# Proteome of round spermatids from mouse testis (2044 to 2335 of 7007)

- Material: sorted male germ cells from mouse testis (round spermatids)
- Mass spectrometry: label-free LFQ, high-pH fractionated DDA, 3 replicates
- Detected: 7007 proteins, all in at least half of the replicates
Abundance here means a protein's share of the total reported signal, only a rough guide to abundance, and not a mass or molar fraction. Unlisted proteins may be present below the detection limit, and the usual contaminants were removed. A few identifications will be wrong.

Rank	Gene name	Accession	Protein	Abundance (ppm)	Seen in
2044	Bod1l	E9Q6J5	Biorientation of chromosomes in cell division protein 1-like 1	63	3/3
2045	Atp6v1g1	Q9CR51	V-type proton ATPase subunit G 1	63	3/3
2046	Sdad1	Q80UZ2	Protein SDA1 homolog	63	3/3
2047	Rprd1a	Q8VDS4	Regulation of nuclear pre-mRNA domain-containing protein 1A	63	3/3
2048	Actr1b	Q8R5C5	Beta-centractin	63	3/3
2049	Limd2	Q8BGB5	LIM domain-containing protein 2	63	3/3
2050	Hmgn2	P09602	Non-histone chromosomal protein HMG-17	63	3/3
2051	Poldip3	Q8BG81	Polymerase delta-interacting protein 3	63	3/3
2052	Zcchc8	Q9CYA6	Zinc finger CCHC domain-containing protein 8	63	3/3
2053	Dpm1	O70152	Dolichol-phosphate mannosyltransferase subunit 1	63	3/3
2054	Ndufc2	Q9CQ54	NADH dehydrogenase [ubiquinone] 1 subunit C2	63	3/3
2055	Smg1	Q8BKX6	Serine/threonine-protein kinase SMG1	63	3/3
2056	Actr2	P61161	Actin-related protein 2	63	3/3
2057	Dnph1	Q80VJ3	5-hydroxymethyl-dUMP N-hydrolase	63	3/3
2058	Ift52	Q62559	Intraflagellar transport protein 52 homolog	63	3/3
2059	Phaf1	Q922R1	Phagosome assembly factor 1	62	3/3
2060	Etfb	Q9DCW4	Electron transfer flavoprotein subunit beta	62	3/3
2061	Ttll12	Q3UDE2	Tubulin--tyrosine ligase-like protein 12	62	3/3
2062	Epb41l2	O70318	Band 4.1-like protein 2	62	3/3
2063	Bpgm	P15327	Bisphosphoglycerate mutase	62	3/3
2064	Tbl1x	Q9QXE7	F-box-like/WD repeat-containing protein TBL1X	62	3/3
2065	Pym1	Q8CHP5	Partner of Y14 and mago	62	3/3
2066	Ints6	Q6PCM2	Integrator complex subunit 6	62	3/3
2067	Adad2	Q9D5P4	Adenosine deaminase domain-containing protein 2	62	3/3
2068	Ppp4r3a	Q6P2K6	Serine/threonine-protein phosphatase 4 regulatory subunit 3A	62	3/3
2069	Hipk4	Q3V016	Homeodomain-interacting protein kinase 4	62	3/3
2070	Ralgapa2	A3KGS3	Ral GTPase-activating protein subunit alpha-2	62	3/3
2071	Rheb	Q921J2	GTP-binding protein Rheb	62	3/3
2072	Ndufs8	Q8K3J1	NADH dehydrogenase [ubiquinone] iron-sulfur protein 8, mitochondrial	62	3/3
2073	Elp3	Q9CZX0	Elongator complex protein 3	62	3/3
2074	Mapk3	Q63844	Mitogen-activated protein kinase 3	62	3/3
2075	Copg1	Q9QZE5	Coatomer subunit gamma-1	62	3/3
2076	Gnai2	P08752	Guanine nucleotide-binding protein G(i) subunit alpha-2	62	3/3
2077	Adam1b	Q8R534	Disintegrin and metalloproteinase domain-containing protein 1b	61	3/3
2078	Ptpn1	P35821	Tyrosine-protein phosphatase non-receptor type 1	61	3/3
2079	Ubl4a	P21126	Ubiquitin-like protein 4A	61	3/3
2080	Trim24	Q64127	Transcription intermediary factor 1-alpha	61	3/3
2081	Hmgb3	O54879	High mobility group protein B3	61	3/3
2082	Q9D9C7	Q9D9C7	Uncharacterized protein C3orf62 homolog	61	3/3
2083	Hacd3	Q8K2C9	Very-long-chain (3R)-3-hydroxyacyl-CoA dehydratase 3	61	3/3
2084	Dcaf1	Q80TR8	DDB1- and CUL4-associated factor 1	61	3/3
2085	Casc3	Q8K3W3	Protein CASC3	61	3/3
2086	Iqcg	Q80W32	Dynein regulatory complex protein 9	61	3/3
2087	Polr2h	Q923G2	DNA-directed RNA polymerases I, II, and III subunit RPABC3	61	3/3
2088	Rap1b	Q99JI6	Ras-related protein Rap-1b	61	3/3
2089	Srsf4	Q8VE97	Serine/arginine-rich splicing factor 4	61	3/3
2090	Lemd3	Q9WU40	Inner nuclear membrane protein Man1	61	3/3
2091	Mff	Q6PCP5	Mitochondrial fission factor	61	3/3
2092	Toe1	Q9D2E2	Target of EGR1 protein 1	61	3/3
2093	Cip2a	Q8BWY9	Protein CIP2A	61	3/3
2094	Ccdc183	A2AJB1	Coiled-coil domain-containing protein 183	61	3/3
2095	Eif2b1	Q99LC8	Translation initiation factor eIF2B subunit alpha	61	3/3
2096	Tmem41b	Q8K1A5	Transmembrane protein 41B	61	3/3
2097	Fam177a1	Q8BR63	Protein FAM177A1	61	3/3
2098	Safb2	Q80YR5	Scaffold attachment factor B2	60	3/3
2099	Sun1	Q9D666	SUN domain-containing protein 1	60	3/3
2100	Ap2a2	P17427	AP-2 complex subunit alpha-2	60	3/3
2101	Pfdn5	Q9WU28	Prefoldin subunit 5	60	3/3
2102	Eif3j1/Eif3j2	Q3UGC7	Eukaryotic translation initiation factor 3 subunit J-A	60	3/3
2103	Ppp4r4	Q8C0Y0	Serine/threonine-protein phosphatase 4 regulatory subunit 4	60	3/3
2104	Tkt	P40142	Transketolase	60	3/3
2105	Ppp4r2	Q0VGB7	Serine/threonine-protein phosphatase 4 regulatory subunit 2	60	3/3
2106	Gak	Q99KY4	Cyclin-G-associated kinase	60	3/3
2107	Sec61b	Q9CQS8	Protein transport protein Sec61 subunit beta	60	3/3
2108	Lypla1	P97823	Acyl-protein thioesterase 1	60	3/3
2109	Xpot	Q9CRT8	Exportin-T	60	3/3
2110	Ist1	Q9CX00	IST1 homolog	60	3/3
2111	Vps28	Q9D1C8	Vacuolar protein sorting-associated protein 28 homolog	60	3/3
2112	Ppp1r12a	Q9DBR7	Protein phosphatase 1 regulatory subunit 12A	60	3/3
2113	Rnf40	Q3U319	E3 ubiquitin-protein ligase BRE1B	60	3/3
2114	Arl1	P61211	ADP-ribosylation factor-like protein 1	60	3/3
2115	Aasdhppt	Q9CQF6	L-aminoadipate-semialdehyde dehydrogenase-phosphopantetheinyl transferase	60	3/3
2116	Glo1	Q9CPU0	Lactoylglutathione lyase	60	3/3
2117	Rnf2	Q9CQJ4	E3 ubiquitin-protein ligase RING2	60	3/3
2118	Mipep	A6H611	Mitochondrial intermediate peptidase	60	3/3
2119	Rbm4b	Q8VE92	RNA-binding protein 4B	60	3/3
2120	Hsd17b12	O70503	Very-long-chain 3-oxoacyl-CoA reductase	60	3/3
2121	Pgm3	Q9CYR6	Phosphoacetylglucosamine mutase	60	3/3
2122	Actl7a	Q9QY84	Actin-like protein 7A	60	3/3
2123	Ubr7	Q8BU04	Putative E3 ubiquitin-protein ligase UBR7	60	3/3
2124	Myl6b	Q8CI43	Myosin light chain 6B	60	3/3
2125	Hmbs	P22907	Porphobilinogen deaminase	59	3/3
2126	Htra2	Q9JIY5	Serine protease HTRA2, mitochondrial	59	3/3
2127	Q9D9H8	Q9D9H8	Mitochondrial protein C2orf69 homolog	59	3/3
2128	Atg2b	Q80XK6	Autophagy-related protein 2 homolog B	59	3/3
2129	Saal1	Q9D2C2	Protein SAAL1	59	3/3
2130	Mrgbp	Q9DAT2	MRG/MORF4L-binding protein	59	3/3
2131	Gnb1	P62874	Guanine nucleotide-binding protein G(I)/G(S)/G(T) subunit beta-1	59	3/3
2132	Pnpt1	Q8K1R3	Polyribonucleotide nucleotidyltransferase 1, mitochondrial	59	3/3
2133	Tuba1a	P68369	Tubulin alpha-1A chain	59	3/3
2134	Adnp	Q9Z103	Activity-dependent neuroprotector homeobox protein	59	3/3
2135	Kif3c	O35066	Kinesin-like protein KIF3C	59	3/3
2136	Rfx2	P48379	DNA-binding protein RFX2	59	3/3
2137	Fbxo3	Q9DC63	F-box only protein 3	59	3/3
2138	Cep170	Q6A065	Centrosomal protein of 170 kDa	59	3/3
2139	Cbl	P22682	E3 ubiquitin-protein ligase CBL	59	3/3
2140	Aldh3a2	P47740	Aldehyde dehydrogenase family 3 member A2	59	3/3
2141	Arih1	Q9Z1K5	E3 ubiquitin-protein ligase ARIH1	59	3/3
2142	Ep400	Q8CHI8	E1A-binding protein p400	58	3/3
2143	Atxn2	O70305	Ataxin-2	58	3/3
2144	Gtf2f1	Q3THK3	General transcription factor IIF subunit 1	58	3/3
2145	Selenof	Q9ERR7	Selenoprotein F	58	3/3
2146	Ccdc124	Q9D8X2	Coiled-coil domain-containing protein 124	58	3/3
2147	Stag3	O70576	Cohesin subunit SA-3	58	3/3
2148	Pold2	O35654	DNA polymerase delta subunit 2	58	3/3
2149	Usp15	Q8R5H1	Ubiquitin carboxyl-terminal hydrolase 15	58	3/3
2150	Tdrd3	Q91W18	Tudor domain-containing protein 3	58	3/3
2151	Nsmce3	Q9CPR8	Non-structural maintenance of chromosomes element 3 homolog	58	3/3
2152	Rps27l/Rps27	Q6ZWY3	Small ribosomal subunit protein eS27-like	58	3/3
2153	Lamp1	P11438	Lysosome-associated membrane glycoprotein 1	58	3/3
2154	Wdr37	Q8CBE3	WD repeat-containing protein 37	58	3/3
2155	Spata24	Q6P926	Spermatogenesis-associated protein 24	58	3/3
2156	Nolc1	E9Q5C9	Nucleolar and coiled-body phosphoprotein 1	58	3/3
2157	Clcc1	Q99LI2	Chloride channel CLIC-like protein 1	58	3/3
2158	Sfswap	Q3USH5	Splicing factor, suppressor of white-apricot homolog	58	3/3
2159	Cfap251	E9Q743	Cilia- and flagella-associated protein 251	58	3/3
2160	Mlec	Q6ZQI3	Malectin	58	3/3
2161	Sacm1l	Q9EP69	Phosphatidylinositol-3-phosphatase SAC1	58	3/3
2162	Igf2bp1	O88477	Insulin-like growth factor 2 mRNA-binding protein 1	58	3/3
2163	Strada	Q3UUJ4	STE20-related kinase adapter protein alpha	57	3/3
2164	Mia2	Q91ZV0	Melanoma inhibitory activity protein 2	57	3/3
2165	Ttk	P35761	Dual specificity protein kinase TTK	57	3/3
2166	Hdhd5	Q91WM2	Haloacid dehalogenase-like hydrolase domain-containing 5	57	3/3
2167	Zc3h11a	Q6NZF1	Zinc finger CCCH domain-containing protein 11A	57	3/3
2168	Pde8a	O88502	High affinity cAMP-specific and IBMX-insensitive 3',5'-cyclic phosphodiesterase 8A	57	3/3
2169	Brd7	O88665	Bromodomain-containing protein 7	57	3/3
2170	Hgs	Q99LI8	Hepatocyte growth factor-regulated tyrosine kinase substrate	57	3/3
2171	Eny2	Q9JIX0	Transcription and mRNA export factor ENY2	57	3/3
2172	Yipf5	Q9EQQ2	Protein YIPF5	57	3/3
2173	Arpc1a	Q9R0Q6	Actin-related protein 2/3 complex subunit 1A	57	3/3
2174	Ubl7	Q91W67	Ubiquitin-like protein 7	57	3/3
2175	Rffl	Q6ZQM0	E3 ubiquitin-protein ligase rififylin	57	2/3
2176	Ddhd1	Q80YA3	Phospholipase DDHD1	57	3/3
2177	Wipi2	Q80W47	WD repeat domain phosphoinositide-interacting protein 2	57	3/3
2178	Ywhah	P68510	14-3-3 protein eta	57	3/3
2179	Supt4h1b/Supt4h1a	Q9Z199	Transcription elongation factor SPT4-B	57	3/3
2180	Ndufa6	Q9CQZ5	NADH dehydrogenase [ubiquinone] 1 alpha subcomplex subunit 6	57	3/3
2181	Sgo2a	Q7TSY8	Shugoshin 2A	57	3/3
2182	Dop1a	Q8BL99	Protein DOP1A	57	3/3
2183	Maea	Q4VC33	E3 ubiquitin-protein transferase MAEA	57	3/3
2184	Tesmin	Q9WTJ6	Tesmin	57	3/3
2185	Cryz	P47199	Quinone oxidoreductase	56	3/3
2186	Fen1	P39749	Flap endonuclease 1	56	3/3
2187	Mix23	Q8R3Q6	Protein MIX23	56	3/3
2188	Gatad2a	Q8CHY6	Transcriptional repressor p66 alpha	56	3/3
2189	Pnp	P23492	Purine nucleoside phosphorylase	56	3/3
2190	Spag6	Q9JLI7	Sperm-associated antigen 6	56	3/3
2191	Retreg2	Q6NS82	Reticulophagy regulator 2	56	3/3
2192	Thoc6	Q5U4D9	THO complex subunit 6 homolog	56	3/3
2193	Pygb	Q8CI94	Glycogen phosphorylase, brain form	56	3/3
2194	Rcc1	Q8VE37	Regulator of chromosome condensation	56	3/3
2195	Tacc1	Q6Y685	Transforming acidic coiled-coil-containing protein 1	56	3/3
2196	Ndufs4	Q9CXZ1	NADH dehydrogenase [ubiquinone] iron-sulfur protein 4, mitochondrial	56	3/3
2197	Chkb	O55229	Choline/ethanolamine kinase	56	3/3
2198	Atg4b	Q8BGE6	Cysteine protease ATG4B	56	3/3
2199	Crocc	Q8CJ40	Rootletin	56	3/3
2200	Smarcd2	Q99JR8	SWI/SNF-related matrix-associated actin-dependent regulator of chromatin subfamily D member 2	56	3/3
2201	Hscb	Q8K3A0	Iron-sulfur cluster co-chaperone protein HscB	56	3/3
2202	Dus2	Q9D7B1	tRNA-dihydrouridine(20) synthase [NAD(P)+]-like	56	3/3
2203	Hydin	Q80W93	Hydrocephalus-inducing protein	56	3/3
2204	Fech	P22315	Ferrochelatase, mitochondrial	55	3/3
2205	Dnai2	A2AC93	Dynein axonemal intermediate chain 2	55	3/3
2206	Stk36	Q69ZM6	Serine/threonine-protein kinase 36	55	3/3
2207	Dnaaf6	Q3KNI6	Dynein axonemal assembly factor 6	55	3/3
2208	Ulk4	Q3V129	Serine/threonine-protein kinase ULK4	55	3/3
2209	Otud4	B2RRE7	OTU domain-containing protein 4	55	3/3
2210	Tut1	Q8R3F9	Speckle targeted PIP5K1A-regulated poly(A) polymerase	55	3/3
2211	Nxt1	Q9QZV9	NTF2-related export protein 1	55	3/3
2212	Trmt5	Q9D0C4	tRNA (guanine(37)-N(1))-methyltransferase	55	3/3
2213	Lrrc49	Q91YK0	Leucine-rich repeat-containing protein 49	55	3/3
2214	Brms1l	Q3U1T3	Breast cancer metastasis-suppressor 1-like protein	55	3/3
2215	Cnot9	Q9JKY0	CCR4-NOT transcription complex subunit 9	55	3/3
2216	Gtse1	Q8R080	G2 and S phase-expressed protein 1	55	3/3
2217	Abhd16a	Q9Z1Q2	Phosphatidylserine lipase ABHD16A	55	3/3
2218	Sin3a	Q60520	Paired amphipathic helix protein Sin3a	55	3/3
2219	Ndufa3	Q9CQ91	NADH dehydrogenase [ubiquinone] 1 alpha subcomplex subunit 3	55	3/3
2220	Wdr18	Q4VBE8	WD repeat-containing protein 18	54	3/3
2221	Ralgapb	Q8BQZ4	Ral GTPase-activating protein subunit beta	54	3/3
2222	Leo1	Q5XJE5	RNA polymerase-associated protein LEO1	54	3/3
2223	Elp2	Q91WG4	Elongator complex protein 2	54	3/3
2224	Ergic3	Q9CQE7	Endoplasmic reticulum-Golgi intermediate compartment protein 3	54	3/3
2225	Usp40	Q8BWR4	Ubiquitin carboxyl-terminal hydrolase 40	54	3/3
2226	Lyrm4	Q8K215	LYR motif-containing protein 4	54	3/3
2227	Dcakd	Q8BHC4	Dephospho-CoA kinase domain-containing protein	54	3/3
2228	Cdc42	P60766	Cell division control protein 42 homolog	54	3/3
2229	Ppp1r35	Q9D8C8	Protein phosphatase 1 regulatory subunit 35	54	3/3
2230	Trmt1	Q3TX08	tRNA (guanine(26)-N(2))-dimethyltransferase	54	3/3
2231	Ado	Q6PDY2	2-aminoethanethiol dioxygenase	54	3/3
2232	Smap2	Q7TN29	Stromal membrane-associated protein 2	54	3/3
2233	Gss	P51855	Glutathione synthetase	54	3/3
2234	Pak2	Q8CIN4	Serine/threonine-protein kinase PAK 2	54	3/3
2235	Vapb	Q9QY76	Vesicle-associated membrane protein-associated protein B	54	3/3
2236	Dock6	Q8VDR9	Dedicator of cytokinesis protein 6	54	3/3
2237	Mfn1	Q811U4	Mitofusin-1	54	3/3
2238	Ncbp3	Q8BZR9	Nuclear cap-binding protein subunit 3	54	3/3
2239	Recql	Q9Z129	ATP-dependent DNA helicase Q1	54	3/3
2240	Tiprl	Q8BH58	TIP41-like protein	54	3/3
2241	Osbp	Q3B7Z2	Oxysterol-binding protein 1	54	3/3
2242	Chmp1a	Q921W0	Charged multivesicular body protein 1a	54	3/3
2243	Nat10	Q8K224	RNA cytidine acetyltransferase	54	3/3
2244	H1-9	Q9QYL0	Histone H1.9	54	3/3
2245	Dnttip1	Q99LB0	Deoxynucleotidyltransferase terminal-interacting protein 1	54	3/3
2246	Cdc40	Q9DC48	Pre-mRNA-processing factor 17	54	3/3
2247	Col16a1	Q8BLX7	Collagen alpha-1(XVI) chain	54	3/3
2248	Dym	Q8CHY3	Dymeclin	54	3/3
2249	Mtr	A6H5Y3	Methionine synthase	54	3/3
2250	H1-7	Q8CJI4	Testis-specific H1 histone	54	3/3
2251	Dhx58	Q99J87	ATP-dependent RNA helicase DHX58	53	3/3
2252	Pgk2	P09041	Phosphoglycerate kinase 2	53	3/3
2253	Ankrd42	Q3V096	Ankyrin repeat domain-containing protein 42	53	3/3
2254	Ppp4c	P97470	Serine/threonine-protein phosphatase 4 catalytic subunit	53	3/3
2255	Ndufa5	Q9CPP6	NADH dehydrogenase [ubiquinone] 1 alpha subcomplex subunit 5	53	3/3
2256	Mtmr6	Q8VE11	Phosphatidylinositol-3,5-bisphosphate 3-phosphatase MTMR6	53	3/3
2257	Spag4	Q9JJF2	Sperm-associated antigen 4 protein	53	3/3
2258	Grhpr	Q91Z53	Glyoxylate reductase/hydroxypyruvate reductase	53	3/3
2259	Cage1	Q5IR70	Cancer-associated gene 1 protein homolog	53	3/3
2260	Myh11	O08638	Myosin-11	53	3/3
2261	Hist2h2aa1/H2ac20	Q6GSS7	Histone H2A type 2-A	53	3/3
2262	Tulp2	P46686	Tubby-related protein 2	53	3/3
2263	Oat	P29758	Ornithine aminotransferase, mitochondrial	53	3/3
2264	Txn	P10639	Thioredoxin	53	3/3
2265	Snrpe	P62305	Small nuclear ribonucleoprotein E	53	3/3
2266	Wdr7	Q920I9	WD repeat-containing protein 7	53	3/3
2267	Ndufb8	Q9D6J5	NADH dehydrogenase [ubiquinone] 1 beta subcomplex subunit 8, mitochondrial	53	3/3
2268	Ube2s	Q921J4	Ubiquitin-conjugating enzyme E2 S	53	3/3
2269	Dnajc24	Q91ZF0	DnaJ homolog subfamily C member 24	53	3/3
2270	Fkbp5	Q64378	Peptidyl-prolyl cis-trans isomerase FKBP5	52	3/3
2271	Fer	P70451	Tyrosine-protein kinase Fer	52	3/3
2272	Synj2bp	Q9D6K5	Synaptojanin-2-binding protein	52	3/3
2273	Lin9	Q8C735	Protein lin-9 homolog	52	3/3
2274	Thoc3	Q8VE80	THO complex subunit 3	52	3/3
2275	Hdac4	Q6NZM9	Histone deacetylase 4	52	3/3
2276	Samhd1	Q60710	Deoxynucleoside triphosphate triphosphohydrolase SAMHD1	52	3/3
2277	Med17	Q8VCD5	Mediator of RNA polymerase II transcription subunit 17	52	3/3
2278	Tfrc	Q62351	Transferrin receptor protein 1	52	3/3
2279	Ogfr	Q99PG2	Opioid growth factor receptor	52	3/3
2280	Mecr	Q9DCS3	Enoyl-[acyl-carrier-protein] reductase, mitochondrial	52	3/3
2281	Gls	D3Z7P3	Glutaminase kidney isoform, mitochondrial	52	3/3
2282	Aldh7a1	Q9DBF1	Alpha-aminoadipic semialdehyde dehydrogenase	52	3/3
2283	Mt2	P02798	Metallothionein-2	52	3/3
2284	Stat3	P42227	Signal transducer and activator of transcription 3	52	3/3
2285	Mrrf	Q9D6S7	Ribosome-recycling factor, mitochondrial	52	3/3
2286	Gsta4	P24472	Glutathione S-transferase A4	52	3/3
2287	Tubb2b	Q9CWF2	Tubulin beta-2B chain	52	3/3
2288	Nrbp1	Q99J45	Nuclear receptor-binding protein	52	3/3
2289	Chrac1	Q9JKP8	Chromatin accessibility complex protein 1	52	3/3
2290	Kat7	Q5SVQ0	Histone acetyltransferase KAT7	52	3/3
2291	Arhgef2	Q60875	Rho guanine nucleotide exchange factor 2	52	3/3
2292	Ndufv3	Q8BK30	NADH dehydrogenase [ubiquinone] flavoprotein 3, mitochondrial	52	3/3
2293	Mthfd1	Q922D8	C-1-tetrahydrofolate synthase, cytoplasmic	52	3/3
2294	Chn1	Q91V57	N-chimaerin	52	3/3
2295	Iqcb1	Q8BP00	IQ calmodulin-binding motif-containing protein 1	52	3/3
2296	Nudt9	Q8BVU5	ADP-ribose pyrophosphatase, mitochondrial	51	3/3
2297	Rsbn1	Q80T69	Lysine-specific demethylase 9	51	3/3
2298	Aldh2	P47738	Aldehyde dehydrogenase, mitochondrial	51	3/3
2299	Mkln1	O89050	Muskelin	51	3/3
2300	Ankrd17	Q99NH0	Ankyrin repeat domain-containing protein 17	51	3/3
2301	Ldhb	P16125	L-lactate dehydrogenase B chain	51	3/3
2302	Lars2	Q8VDC0	Probable leucine--tRNA ligase, mitochondrial	51	3/3
2303	Glud1	P26443	Glutamate dehydrogenase 1, mitochondrial	51	3/3
2304	Acadl	P51174	Long-chain specific acyl-CoA dehydrogenase, mitochondrial	51	3/3
2305	Ccdc158	Q8CDI6	Coiled-coil domain-containing protein 158	51	3/3
2306	M6pr	P24668	Cation-dependent mannose-6-phosphate receptor	51	3/3
2307	Uqcr10	Q8R1I1	Cytochrome b-c1 complex subunit 9	51	3/3
2308	Hpf1	Q8CFE2	Histone PARylation factor 1	51	3/3
2309	Znf385a	Q8VD12	Zinc finger protein 385A	51	3/3
2310	Use1	Q9CQ56	Vesicle transport protein USE1	51	3/3
2311	Spg7	Q3ULF4	Mitochondrial inner membrane m-AAA protease component paraplegin	51	3/3
2312	Tnp2	P11378	Nuclear transition protein 2	51	3/3
2313	Tubgcp2	Q921G8	Gamma-tubulin complex component 2	51	3/3
2314	Gns	Q8BFR4	N-acetylglucosamine-6-sulfatase	51	3/3
2315	Phospho2	Q9D9M5	Pyridoxal phosphate phosphatase PHOSPHO2	51	3/3
2316	Faf1	P54731	FAS-associated factor 1	51	3/3
2317	Gcc2	Q8CHG3	GRIP and coiled-coil domain-containing protein 2	51	3/3
2318	Pef1	Q8BFY6	Peflin	51	3/3
2319	Rtf1	A2AQ19	RNA polymerase-associated protein RTF1 homolog	51	3/3
2320	Pank4	Q80YV4	4'-phosphopantetheine phosphatase	51	3/3
2321	Dhx40	Q6PE54	Probable ATP-dependent RNA helicase DHX40	51	3/3
2322	Stx18	Q8VDS8	Syntaxin-18	50	3/3
2323	Ralgapa1	Q6GYP7	Ral GTPase-activating protein subunit alpha-1	50	3/3
2324	Gtf2a2	Q80ZM7	Transcription initiation factor IIA subunit 2	50	3/3
2325	Cspp1	B2RX88	Centrosome and spindle pole associated protein 1	50	3/3
2326	Atp13a1	Q9EPE9	Endoplasmic reticulum transmembrane helix translocase	50	3/3
2327	Tlk2	O55047	Serine/threonine-protein kinase tousled-like 2	50	3/3
2328	Ptpn2	Q06180	Tyrosine-protein phosphatase non-receptor type 2	50	3/3
2329	Cenpu	Q8C4M7	Centromere protein U	50	3/3
2330	Ggnbp1	Q6K1E7	Gametogenetin-binding protein 1	50	3/3
2331	Ubxn7	Q6P5G6	UBX domain-containing protein 7	50	3/3
2332	Q3TQI7	Q3TQI7	Splicing factor C9orf78 homolog	50	3/3
2333	Zwilch	Q8R060	Protein zwilch homolog	50	3/3
2334	Trim27	Q62158	Zinc finger protein RFP	50	3/3
2335	Trappc6b	Q9D289	Trafficking protein particle complex subunit 6B	50	3/3